== Urinary metabolites of Swiss Webster mice mono-colonized with Bacteroides thetaiotaomicron ==

Germ-free adult male Swiss Webster mice were colonized with a single gut commensal, Bacteroides thetaiotaomicron, and their urine was collected four weeks later. Metabolites were annotated by retention time and mass against a library of authentic standards.

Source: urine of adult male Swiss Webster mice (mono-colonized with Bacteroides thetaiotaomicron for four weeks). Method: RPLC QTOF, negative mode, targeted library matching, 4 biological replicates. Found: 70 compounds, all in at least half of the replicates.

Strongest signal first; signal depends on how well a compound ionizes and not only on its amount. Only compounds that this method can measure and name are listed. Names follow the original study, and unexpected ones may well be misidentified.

Isovalerylglycine; Hexanoylglycine; 2,6-Dihydroxybenzoic acid; Taurine; N-Formylmethionine; Citric acid or Isocitric acid; Methylmaleic acid or Itaconic acid; Gluconic acid; Pantothenic acid; 2-Hydroxyhippuric acid; Aconitic acid; Arabinose; Isethionic acid; 4-Pyridoxic acid.
N-Butyrylglycine; Thioacetic acid; Xanthurenic acid; Allantoin; Tiglylglycine; Indolelactic acid; beta-Alanine; Kynurenic acid; N-Acetylglutamine; Pyroglutamic acid; N-(2-Furoyl)glycine; Gulonic acid gamma-lactone; 3-(4-Hydroxyphenyl)pyruvic acid; 4-Hydroxybenzaldehyde.
Uric acid; Homovanillic acid sulfate; Methylmalonic acid or Succinic acid; Catechol; Quinic acid; Glucuronic acid; Hydroxyglutaric acid or Citramalic acid; Methyl beta-galactoside; 1,5-Anhydroglucitol; Pyruvic acid; Malic acid; 6-Hydroxynicotinic acid; Galactitol or Mannitol; 2,4-Dihydroxybutanoic acid.
N-Acetylmethionine; Uracil; 2-Isopropylmalic acid; 3-Phenyllactic acid; Arabitol or Xylitol; Deoxyuridine; 2-Hydroxy-3-methylpentanoic acid or 2-Hydroxy-4-methylpentanoic acid; Glycerol 2-phosphate; Orotic acid; Creatine; 8-Hydroxyquinoline or Indole-3-carboxaldehyde; N-Acetylglutamic acid; 5-Sulfosalicylic acid; Pentadecanoic acid.
Galactaric acid or Saccharic acid; Imidazoleacetic acid; 4-Hydroxyphenylacetic acid; 2-Oxoadipic acid; N-Acetylneuraminic acid; Suberic acid; 3-Hydroxyisovaleric acid; Lysine; Sebacic acid; Linoleic acid; Octanoylglycine; 2-Deoxyglucose; Tartaric acid: detected in 3 of 4; 5-Aminopentanoic acid or Betaine.

Host-made acylglycines such as isovalerylglycine and hexanoylglycine lead the list, with butyrylglycine much lower. The tricarboxylic acid cycle intermediates citrate or isocitrate and aconitate are also prominent.